CAB1R – Chlorophyll a-b binding protein 1, chloroplastic in Oryza sativa [P12330]

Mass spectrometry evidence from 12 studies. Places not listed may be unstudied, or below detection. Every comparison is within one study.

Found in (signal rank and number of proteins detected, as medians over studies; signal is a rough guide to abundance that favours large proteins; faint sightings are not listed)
leaf (Oryza sativa with Magnaporthe oryzae); no. 20 of 2300 (1 study)
shoot; no. 43 of 4300 (1 study)
shoot (Oryza sativa with Rhizoctonia solani); no. 45 of 4300 (1 study)
leaf (Oryza sativa with Schizotetranychus oryzae); no. 28 of 510 (1 study)
leaf; no. 110 of 4500 (8 studies, middle half 21 to 130)
seedling; no. 130 of 4200 (1 study)
anther; no. 580 of 1700 (1 study)
seed; no. 2200 of 6000 (1 study)

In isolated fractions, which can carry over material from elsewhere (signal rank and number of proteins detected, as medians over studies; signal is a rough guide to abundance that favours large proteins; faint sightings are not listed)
chloroplasts, membranes; no. 5 of 440 (1 study)
shoot, extracellular vesicles (Oryza sativa with Rhizoctonia solani); no. 49 of 3300 (1 study)
shoot, extracellular vesicles; no. 63 of 3900 (1 study)

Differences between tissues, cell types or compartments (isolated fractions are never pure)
seed vs leaf [Oryza sativa]: 52× lower (n=3)